**BGAL3 Beta-galactosidase 3, Arabidopsis thaliana**

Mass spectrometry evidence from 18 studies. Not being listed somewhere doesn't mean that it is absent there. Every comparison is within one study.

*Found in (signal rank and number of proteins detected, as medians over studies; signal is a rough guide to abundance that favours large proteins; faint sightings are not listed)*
  seed [rank 260 of 1400 (3 studies, 200 to 260)]
  dry seed [rank 480 of 2800 (1 study)]
  leaf epidermis [rank 1300 of 3700 (1 study)]
  leaf [rank 1700 of 4300 (1 study)]
  leaf epidermis (Arabidopsis thaliana with Fusarium graminearum) [rank 1700 of 3600 (1 study)]
  root [rank 3200 of 7800 (2 studies, 2200 to 4200)]
  whole plant [rank 3600 of 7700 (2 studies, 2300 to 4800)]
  seedling [rank 3800 of 5800 (2 studies, 3400 to 4200)]

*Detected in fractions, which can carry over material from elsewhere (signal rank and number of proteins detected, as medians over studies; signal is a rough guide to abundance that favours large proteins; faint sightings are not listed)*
  seed, monosomes [rank 380 of 6300 (1 study)]
  leaf apoplast, apoplastic fluid (Arabidopsis thaliana with Albugo laibachii) [rank 280 of 2000 (1 study)]
  leaf apoplast, apoplastic fluid (Arabidopsis thaliana with Albugo candida) [rank 290 of 2000 (1 study)]
  seed, polysomes [rank 480 of 5300 (1 study)]
  leaf apoplast, apoplastic fluid [rank 320 of 1800 (1 study)]
  leaf, apoplastic fluid [rank 340 of 1300 (1 study)]
  hypocotyl, cytosol [rank 680 of 2900 (1 study)]

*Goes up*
  Arabidopsis thaliana suspension cell cultures | phosphate vs phosphate-starved | 3.3-fold (n=4)
  Arabidopsis thaliana suspension cell cultures | phosphite vs phosphate-starved | 2.1-fold (n=4)
  leaves of 5-week-old Arabidopsis thaliana Col-0 plants | deg1 mutant vs wild type, normal light | quantified only in deg1 baseline (n=4)
  apoplastic cell wall-associated proteins extracted with CaCl2 from rosettes of Arabidopsis thaliana accession Col-0 | cold acclimation vs non-acclimated | 1.8-fold (n=4)
  seeds of Arabidopsis thaliana accession Cvi-0 vs seeds of Arabidopsis thaliana accession Col-0 | Cvi-0 vs Col-0, imbibed seeds, monosomal fraction | 7.5-fold (n=3)
  seeds of Arabidopsis thaliana accession Cvi-0 vs seeds of Arabidopsis thaliana accession Col-0 | Cvi-0 vs Col-0, imbibed seeds, polysomal fraction | 4.1-fold (n=3)
  Arabidopsis thaliana Col-0 plants | nitrogen starvation vs control with nitrogen | 2.5-fold (n=4)
  Arabidopsis thaliana plants | nitrogen starvation vs control with nitrogen, in atg5 knockout | 3.9-fold (n=4)
  Arabidopsis thaliana plants | nitrogen starvation vs control with nitrogen, in atg7 knockout | 3-fold (n=4)
  Arabidopsis thaliana plants | nitrogen starvation vs control with nitrogen, in atg8 nine-gene mutant | quantified only in atg8 N starvation (n=4)

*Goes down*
  seeds of Arabidopsis thaliana Col-0 | 26 h vs 6 h after imbibition | 1.7-fold (n=3)
  seeds of Arabidopsis thaliana Col-0 | 48 h vs 26 h after imbibition | 9.6-fold (n=3)
  seeds of Arabidopsis thaliana Col-0 | 72 h vs 48 h after imbibition | 3.3-fold (n=3)
  seeds of Arabidopsis thaliana accession Col-0 | imbibed (48 h) vs after-ripened seeds, monosomal fraction | 11-fold (n=3)
  seeds of Arabidopsis thaliana accession Col-0 | imbibed (48 h) vs freshly harvested seeds, polysomal fraction | 3.8-fold (n=3)
  seeds of Arabidopsis thaliana accession Cvi-0 | imbibed (48 h) vs after-ripened seeds, monosomal fraction | 2.2-fold (n=3)